== LOC100279992 – Heat shock protein 90-5 chloroplastic, Zea mays ==

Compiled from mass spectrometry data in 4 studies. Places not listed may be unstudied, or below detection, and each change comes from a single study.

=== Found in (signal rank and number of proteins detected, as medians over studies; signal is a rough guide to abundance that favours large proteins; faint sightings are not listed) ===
leaf: no. 600 of 1400 (2 studies, 350 to 840)
root: no. 1200 of 3700 (2 studies, 920 to 1400)

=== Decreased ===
PEG osmotic stress vs control in sensitive line [leaves of popcorn maize seedlings of the osmotic-sensitive inbred line 1877-3]: 2.4× (n=3)
low nitrogen (10% N) vs high nitrogen (100% N) [roots of popcorn inbred line L80 (low nitrogen use efficiency) at V6 stage]: quantified only in L80 high N (n=3)